Cleavage stimulation factor subunit 2 tau variant (CSTF2T), Homo sapiens [Q9H0L4] (entries 1 to 272 of 544)

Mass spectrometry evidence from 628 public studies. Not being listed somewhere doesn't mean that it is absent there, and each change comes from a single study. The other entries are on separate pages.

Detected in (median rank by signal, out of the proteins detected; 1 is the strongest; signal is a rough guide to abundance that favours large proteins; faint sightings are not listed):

  MD55A3 cells [no. 910 of 7700 (1 study)]
  prostate cancer cells [no. 800 of 5800 (2 studies, 500 to 1100)]
  embryoid bodies [no. 970 of 7200 (1 study)]
  testis [no. 900 of 5700 (1 study)]
  RC-K8 cells [no. 1100 of 7800 (1 study)]
  OCI-Ly1 cells [no. 1100 of 7900 (1 study)]
  TEX cells [no. 1000 of 6800 (1 study)]
  THP-1 macrophages (Homo sapiens with Vaccinia virus) [no. 1100 of 7200 (1 study)]
  thymus [no. 720 of 3100 (1 study)]
  H9 embryonic stem cells [no. 870 of 4600 (1 study)]
  cancer cell lines [no. 1100 of 7300 (1 study)]
  VL-17A cells [no. 1000 of 6100 (1 study)]
  LP-1 cells [no. 1200 of 8100 (1 study)]
  OPM-2 cells [no. 1300 of 8100 (1 study)]
  HaCaT cells (Homo sapiens with Human alphaherpesvirus 1) [no. 1100 of 5800 (1 study)]
  SW1990 cells [no. 1300 of 7000 (1 study)]
  TT cells [no. 1400 of 8100 (1 study)]
  Merkel cell carcinoma xenograft tumor (Homo sapiens with Mus musculus) [no. 1600 of 11000 (1 study)]
  N/TERT-1 keratinocytes [no. 1300 of 6900 (1 study)]
  HCT-15 cells [no. 1200 of 5900 (2 studies, 150 to 2300)]
  BLM cells [no. 1400 of 7700 (1 study)]
  peripheral blood AML blasts [no. 1200 of 5500 (1 study)]
  RD cells [no. 1500 of 7700 (2 studies, 1400 to 1500)]
  fibroblasts (Homo sapiens with Human betaherpesvirus 5) [no. 1400 of 6900 (1 study)]
  NALM-6 cells [no. 1600 of 8100 (1 study)]
  peripheral blood leukemia cells [no. 1300 of 5600 (3 studies, 1200 to 3800)]
  low-grade serous ovarian carcinoma cell lines [no. 1300 of 5500 (1 study)]
  CD34+ hematopoietic stem/progenitor cells [no. 1500 of 7000 (1 study)]
  T-ALL cells [no. 1200 of 4800 (2 studies, 1100 to 1300)]
  MOLT-4 cells [no. 1300 of 5600 (2 studies, 940 to 1700)]
  induced pluripotent stem cells [no. 1600 of 7500 (16 studies, middle half 1300 to 2100)]
  HFFF-TERT fibroblasts (Homo sapiens with Human betaherpesvirus 5) [no. 1500 of 7000 (2 studies)]
  luminal progenitor cells [no. 1400 of 5800 (1 study)]
  MOLM-13 cells [no. 1600 of 7600 (2 studies, 1400 to 1700)]
  OCI-AML5 cells [no. 1400 of 5900 (1 study)]
  HaCaT cells [no. 1700 of 8400 (3 studies, 1300 to 2200)]
  DLD-1 cells [no. 1700 of 8900 (3 studies, 1300 to 2100)]
  LM2 cells [no. 1600 of 7400 (1 study)]
  monocytes [no. 1200 of 3900 (1 study)]
  naive T cells [no. 1400 of 5400 (1 study)]
  pluripotent stem cells [no. 1400 of 5600 (1 study)]
  A549 cells (Homo sapiens with Simian adenovirus Y25 with Severe acute respiratory syndrome coronavirus 2) [no. 1500 of 6400 (1 study)]
  KG-1a cells [no. 1500 of 6000 (1 study)]
  HPB-ALL cells [no. 1100 of 3200 (1 study)]
  D283 Med cells [no. 1900 of 9600 (1 study)]
  HK-2 cells [no. 1300 of 4600 (2 studies, 800 to 1800)]
  hESC-derived organoids [no. 1600 of 7200 (1 study)]
  Kasumi-1 cells [no. 1300 of 4500 (3 studies, 660 to 2000)]
  B cells [no. 1300 of 4900 (2 studies, 730 to 2000)]
  1411H cells [no. 880 of 2100 (1 study)]
  iPSC-derived cardiac cells [no. 1600 of 6800 (1 study)]
  Flp-In 293 cells [no. 1700 of 7700 (1 study)]
  QBI-293 cells [no. 1600 of 7000 (1 study)]
  Mono-Mac-6 cells [no. 1500 of 6000 (1 study)]
  JeKo-1 cells [no. 1500 of 5500 (1 study)]
  gastric cancer cell lines [no. 1700 of 7500 (1 study)]
  HT-29 cells [no. 1800 of 8300 (4 studies, 1600 to 2100)]
  COR-L24 cells [no. 1800 of 8500 (1 study)]
  MV4-11 cells [no. 1600 of 6300 (6 studies, 1000 to 5100)]
  SD-1 cells [no. 1500 of 5700 (1 study)]
  HPAC cells [no. 1600 of 6100 (1 study)]
  EOL-1 cells [no. 1600 of 5900 (1 study)]
  MEL202 R625G-DEG cells [no. 1800 of 7900 (1 study)]
  HFFF-TERT fibroblasts (Homo sapiens with Vaccinia virus) [no. 1700 of 6900 (2 studies, 1500 to 1900)]
  SEM cells [no. 1800 of 8100 (1 study)]
  memory T cells [no. 1500 of 5500 (1 study)]
  Ewing sarcoma xenograft tumors (Homo sapiens with Mus musculus) [no. 1500 of 5600 (1 study)]
  HFFF-TERT fibroblasts [no. 1700 of 6900 (2 studies, 1500 to 1900)]
  LM3 cells [no. 1500 of 5300 (1 study)]
  neural stem cell spheroids [no. 1100 of 2600 (1 study)]
  RH36 cells [no. 1400 of 4300 (1 study)]
  Flp-In T-REx 293 cells [no. 1900 of 8300 (1 study)]
  brainstem organoids [no. 1200 of 3000 (1 study)]
  fibroblasts [no. 1800 of 7000 (4 studies, 1400 to 2300)]
  EA.hy926 cells [no. 1900 of 7900 (2 studies, 1100 to 2700)]
  KG-1 cells [no. 1700 of 6000 (1 study)]
  ML-2 cells [no. 1600 of 5800 (1 study)]
  motor cortex [no. 1200 of 3000 (1 study)]
  AML blasts [no. 1600 of 5000 (1 study)]
  2-cell embryo [no. 1700 of 6100 (1 study)]
  MelJuSo cells [no. 1800 of 6700 (1 study)]
  Panc 10.05 cells [no. 1600 of 5500 (1 study)]
  K029A cells [no. 1800 of 6600 (1 study)]
  AsPC-1 cells [no. 1800 of 6700 (1 study)]
  CD4+ T cells [no. 1900 of 7700 (3 studies, 1300 to 4900)]
  HEK293 cells [no. 1800 of 6600 (34 studies, middle half 1300 to 3100)]
  CuFi-5 cells [no. 1300 of 3700 (1 study)]
  KYSE-270 cells [no. 2000 of 8300 (1 study)]
  SET-2 cells [no. 1700 of 5900 (1 study)]
  urothelial cells [no. 1900 of 7500 (1 study)]
  MM6 cells [no. 1700 of 5900 (1 study)]
  NB4 cells [no. 1700 of 6000 (1 study)]
  fibroblasts (Homo sapiens with human cytomegalovirus) [no. 1800 of 6600 (1 study)]
  HEL92.1.7 cells [no. 1700 of 5800 (1 study)]
  U-87 MG cells [no. 1900 of 7400 (3 studies, 1800 to 2100)]
  embryonic stem cells [no. 1900 of 7100 (6 studies, 630 to 2800)]
  451Lu cells [no. 1400 of 4000 (1 study)]
  blastocyst [no. 1700 of 5800 (1 study)]
  peripheral blood leukocytes [no. 1500 of 4100 (1 study)]
  ARPE-19 cells [no. 2100 of 8300 (1 study)]
  urothelial cells (Homo sapiens with BK polyomavirus) [no. 2000 of 7500 (1 study)]
  SU.86.86 cells [no. 2100 of 7900 (1 study)]
  A549 cells [no. 2000 of 7300 (17 studies, middle half 1500 to 3500)]
  SKM-1 cells [no. 1800 of 6000 (1 study)]
  ALL-SIL cells [no. 1300 of 3300 (1 study)]
  HEK293T cells [no. 1900 of 6400 (24 studies, middle half 1300 to 3200)]
  WaGa cells (Homo sapiens with Merkel cell polyomavirus) [no. 1500 of 4000 (1 study)]
  MAST109 cells [no. 2200 of 8700 (1 study)]
  fibroblasts (Homo sapiens with Murine respirovirus) [no. 2000 of 7300 (1 study)]
  neural stem cells [no. 2200 of 8400 (2 studies, 1700 to 2600)]
  renal proximal tubular epithelial cells [no. 2100 of 7500 (1 study)]
  Huh-7 Lunet cells [no. 1200 of 2700 (1 study)]
  KARPAS-45 cells [no. 1400 of 3400 (1 study)]
  HSMM-C3 cells [no. 1500 of 4100 (1 study)]
  renal proximal tubular epithelial cells (Homo sapiens with BK polyomavirus) [no. 2100 of 7500 (1 study)]
  ME-1 cells [no. 1800 of 5800 (1 study)]
  MO3.13 cells [no. 1000 of 1700 (2 studies, 910 to 1100)]
  iPSC-derived astrocytes (Homo sapiens with JC polyomavirus) [no. 2100 of 7600 (1 study)]
  T47D cells [no. 1900 of 5900 (3 studies, 1200 to 2600)]
  A549-hACE2 cells [no. 2000 of 6700 (1 study)]
  hepatocyte-like cells [no. 1400 of 3300 (1 study)]
  OCI-AML3 cells [no. 1800 of 5200 (2 studies, 1600 to 1900)]
  PC-3 cells [no. 2000 of 6600 (6 studies, 700 to 2800)]
  cerebral organoids [no. 2000 of 6500 (6 studies, 1400 to 3400)]
  stem cell-derived islets [no. 1700 of 4700 (1 study)]
  Hep3B2.1-7 cells [no. 2000 of 6600 (1 study)]
  MM.1S cells [no. 1900 of 5900 (5 studies, 1200 to 3100)]
  monocyte-derived macrophages [no. 2000 of 6200 (2 studies, 1400 to 2600)]
  CD8+ CAR-T cells [no. 2000 of 6400 (1 study)]
  A549-hACE2 cells (Homo sapiens with Severe acute respiratory syndrome coronavirus 2) [no. 2100 of 6700 (1 study)]
  HL-60 cells [no. 1900 of 5700 (3 studies, 1300 to 2400)]
  NBL-S cells [no. 1600 of 3900 (1 study)]
  CCRF-CEM cells [no. 1500 of 3600 (1 study)]
  lung adenocarcinoma cells [no. 2100 of 7100 (2 studies, 1200 to 3100)]
  frontal lobe [no. 1400 of 3000 (1 study)]
  hepatic progenitor cells [no. 1500 of 3400 (1 study)]
  iPSC-derived microglia [no. 2100 of 6500 (1 study)]
  NB1 cells [no. 2400 of 8300 (2 studies, 1400 to 3300)]
  iPSC-derived retinal pigment epithelium [no. 2200 of 7600 (1 study)]
  umbilical vein endothelial cells [no. 2000 of 5900 (3 studies, 1200 to 3700)]
  neural progenitor cells [no. 2100 of 6500 (4 studies, 1000 to 3600)]
  SK-N-BE(2)-C cells [no. 1800 of 4700 (1 study)]
  iPSC-derived myoblasts [no. 2000 of 5700 (1 study)]
  CD34+ bone marrow cells [no. 1700 of 4100 (1 study)]
  Mast97 cells [no. 2400 of 8700 (1 study)]
  SUIT-2.028 cells [no. 1100 of 1700 (1 study)]
  BT-549 cells [no. 2200 of 7000 (3 studies, 1300 to 2500)]
  EBC-1 cells [no. 1800 of 5000 (2 studies, 1700 to 2000)]
  BT-474 cells [no. 2000 of 5800 (4 studies, 1200 to 3200)]
  peripheral blood mononuclear cells [no. 2100 of 6300 (3 studies, 1200 to 3900)]
  T24 cells [no. 2300 of 7700 (2 studies, 1600 to 3100)]
  KCNR cells [no. 2500 of 8700 (1 study)]
  foreskin fibroblasts [no. 2200 of 7200 (1 study)]
  UT-7 cells [no. 2000 of 5900 (1 study)]
  A431 cells [no. 2400 of 8000 (2 studies, 1700 to 3000)]
  MCF-7 cells [no. 2200 of 6900 (15 studies, middle half 1800 to 2900)]
  Caki-1 cells [no. 1400 of 2800 (2 studies, 1200 to 1600)]
  hematopoietic stem cells [no. 1600 of 3500 (1 study)]
  IMR-90 cells [no. 2300 of 7500 (1 study)]
  SIG-M5 cells [no. 2000 of 5800 (1 study)]
  SUP-T1 cells [no. 1500 of 3100 (1 study)]
  SW480 cells [no. 2400 of 7900 (5 studies, 1400 to 5800)]
  BT-20 cells [no. 2100 of 6000 (2 studies, 2000 to 2200)]
  Burkitt lymphoma tumor [no. 1900 of 4900 (1 study)]
  P12-ICHIKAWA cells [no. 1600 of 3300 (1 study)]
  HSB-2 cells [no. 1600 of 3300 (1 study)]
  aortic smooth muscle cells [no. 2000 of 5300 (1 study)]
  lentoid bodies [no. 2500 of 8700 (1 study)]
  trophectoderm-like cells [no. 2500 of 8600 (1 study)]
  MDA-MB-231 cells [no. 2000 of 5700 (23 studies, middle half 1600 to 3100)]
  CD8+ T cells [no. 1400 of 2600 (1 study)]
  H460 cells [no. 2200 of 6500 (1 study)]
  22Rv1 cells [no. 2000 of 5200 (7 studies, 600 to 4000)]
  SCC13 cells [no. 1800 of 4400 (1 study)]
  THP-1 cells [no. 2100 of 6000 (11 studies, middle half 1500 to 2400)]
  HEK293 Flp-In cells [no. 2600 of 8400 (1 study)]
  LOUCY cells [no. 1700 of 3600 (1 study)]
  SK-MEL-147 cells [no. 2500 of 8000 (1 study)]
  skin-derived mast cells [no. 1800 of 4100 (1 study)]
  143B cells [no. 1900 of 4500 (1 study)]
  GAMG cells [no. 2400 of 7400 (1 study)]
  medulloblastoma [no. 2500 of 7700 (2 studies, 1500 to 3500)]
  T2 cells [no. 1900 of 4700 (1 study)]
  PLB-985 cells [no. 2200 of 5900 (1 study)]
  PEER cells [no. 1600 of 3400 (1 study)]
  MOLT-16 cells [no. 1700 of 3400 (1 study)]
  RS4;11 cells [no. 2200 of 5800 (1 study)]
  mesenchymal stem cells [no. 2400 of 7200 (2 studies, 2200 to 2600)]
  PNT1A cells [no. 2100 of 5300 (1 study)]
  OCI-AML2 cells [no. 2100 of 5200 (2 studies, 1700 to 2500)]
  KM12 cells [no. 2200 of 5500 (2 studies, 1600 to 2800)]
  colorectal tumor [no. 2600 of 8000 (2 studies, 2400 to 2800)]
  chronic lymphocytic leukemia cells [no. 1800 of 3800 (3 studies, 1800 to 2300)]
  ChiPS4 cells [no. 1800 of 3900 (1 study)]
  CD3+ T cells [no. 1600 of 3100 (1 study)]
  HEL cells [no. 2200 of 5500 (1 study)]
  HFFF-TERT fibroblasts (Homo sapiens with human cytomegalovirus) [no. 2300 of 5800 (1 study)]
  RKO cells [no. 2500 of 7100 (4 studies, 1700 to 3700)]
  PL-21 cells [no. 2300 of 5700 (1 study)]
  cardiac organoids [no. 2400 of 6600 (1 study)]
  SKOV3-IP1 cells [no. 2400 of 6300 (1 study)]
  NCI-H660 cells [no. 2900 of 9500 (1 study)]
  jejunal enteroids [no. 2500 of 6700 (1 study)]
  pluripotent stem cell-derived neurons [no. 1900 of 4100 (1 study)]
  HGEK-16 gingival keratinocytes (Homo sapiens with Aggregatibacter aphrophilus) [no. 1700 of 3300 (1 study)]
  induced hepatocytes [no. 2300 of 5900 (1 study)]
  H4 cells [no. 2200 of 5100 (1 study)]
  1321N1 cells [no. 3200 of 11000 (1 study)]
  HPNE cells [no. 2200 of 4900 (1 study)]
  SH-SY5Y cells [no. 2700 of 7500 (11 studies, middle half 2100 to 3400)]
  colon organoids [no. 2700 of 7500 (1 study)]
  MKL-1 cells (Homo sapiens with Merkel cell polyomavirus) [no. 2000 of 3900 (1 study)]
  JJN-3 cells [no. 2900 of 8400 (1 study)]
  HUVEC [no. 2900 of 8500 (3 studies, 1800 to 4100)]
  brain microvascular endothelial cells [no. 2200 of 4900 (3 studies, 95 to 2500)]
  AML cells [no. 2400 of 5800 (4 studies, 2000 to 4100)]
  mammary xenograft tumor (Homo sapiens with Mus musculus) [no. 2900 of 8100 (1 study)]
  tumor pericytes [no. 2400 of 5600 (1 study)]
  ovarian tumor [no. 2900 of 8100 (2 studies, 1400 to 4300)]
  induced neurons [no. 2800 of 7600 (3 studies, 2400 to 3000)]
  1BR3-hTERT cells [no. 2700 of 7400 (1 study)]
  kidney endothelial cells [no. 3000 of 8500 (1 study)]
  aortic endothelial cells [no. 3000 of 8600 (1 study)]
  A549 cells (Homo sapiens with Influenza A virus) [no. 3000 of 8800 (2 studies)]
  MIA PaCa-2 cells [no. 2500 of 6100 (8 studies, middle half 2000 to 3400)]
  ECRF24 cells [no. 1900 of 3300 (1 study)]
  HGEK-16 gingival keratinocytes (Homo sapiens with Aggregatibacter aphrophilus with Aggregatibacter actinomycetemcomitans) [no. 1900 of 3300 (1 study)]
  MUTZ-3 cells [no. 2100 of 4200 (1 study)]
  teratoma [no. 1900 of 3400 (1 study)]
  iPS cells [no. 1900 of 3400 (3 studies, 1500 to 2000)]
  dermal microvascular endothelial cells [no. 2700 of 6700 (2 studies, 1400 to 4000)]
  cultured breast cell line [no. 2700 of 6900 (1 study)]
  BE(2)-C cells [no. 2400 of 5400 (2 studies, 1500 to 3300)]
  MEG-01 cells [no. 2800 of 7400 (1 study)]
  HGEK-16 gingival keratinocytes [no. 1800 of 3100 (1 study)]
  HepG2 cells [no. 2900 of 7800 (11 studies, middle half 2300 to 4700)]
  skin tumor [no. 2700 of 6500 (1 study)]
  SK-OV-3 cells [no. 2200 of 4400 (2 studies, 1000 to 3400)]
  melanoma cells [no. 2600 of 6100 (2 studies, 1800 to 3400)]
  lymphoma cell lines [no. 3200 of 9100 (1 study)]
  SNU-C5 cells (Homo sapiens with Escherichia coli) [no. 3200 of 9100 (1 study)]
  KBM-7 cells [no. 2900 of 7500 (1 study)]
  Ewing sarcoma cells [no. 2900 of 7300 (1 study)]
  melanoma tumor [no. 1800 of 2700 (1 study)]
  NLF cells [no. 2000 of 3600 (1 study)]
  Caki-2 cells [no. 1900 of 3300 (1 study)]
  ACHN cells [no. 2000 of 3400 (1 study)]
  K562 cells [no. 2700 of 6500 (18 studies, middle half 1700 to 3400)]
  Caco-2 cells [no. 2600 of 6000 (4 studies, 1900 to 2900)]
  lung endothelial cells [no. 3100 of 8500 (1 study)]
  head and neck squamous cell carcinoma tumor [no. 3300 of 9200 (1 study)]
  HMC3 cells [no. 3100 of 8100 (2 studies, 2700 to 3400)]
  U2OS cells [no. 2900 of 7400 (9 studies, middle half 2000 to 3600)]
  LNCaP cells [no. 3000 of 7700 (2 studies, 2700 to 3300)]
  AC16 cells [no. 2800 of 6500 (2 studies, 1400 to 4100)]
  SNU-C5 cells [no. 3100 of 8000 (1 study)]
  MCF7-TR cells [no. 1900 of 3100 (1 study)]
  cardiac endothelial cells [no. 3200 of 8400 (1 study)]
  Capan-2 cells [no. 2400 of 4900 (1 study)]
  OE33 cells [no. 2600 of 5500 (1 study)]
  brain endothelial cells [no. 3200 of 8500 (1 study)]
  HFFF2 cells (Homo sapiens with Human betaherpesvirus 5) [no. 2900 of 6800 (1 study)]
  HGEK-16 gingival keratinocytes (Homo sapiens with Aggregatibacter actinomycetemcomitans) [no. 2000 of 3300 (1 study)]
  mobilized peripheral blood CD34+ cells [no. 3200 of 8300 (1 study)]
  SUM159PT cells [no. 2800 of 6400 (3 studies, 2000 to 3500)]
  Ramos cells [no. 2800 of 6600 (3 studies, 800 to 3800)]
  Huh7 cells (Homo sapiens with MERS coronavirus) [no. 2900 of 6900 (1 study)]
  pancreas [no. 2800 of 6200 (3 studies, 2600 to 3300)]
  breast tumor [no. 2400 of 4600 (5 studies, 1700 to 4000)]
  BeWo b30 cells [no. 2300 of 4000 (1 study)]
  MFM223 and MDA-MB-231 cells [no. 3000 of 6900 (1 study)]
  THP-1 macrophages [no. 2700 of 5500 (5 studies, 1000 to 3700)]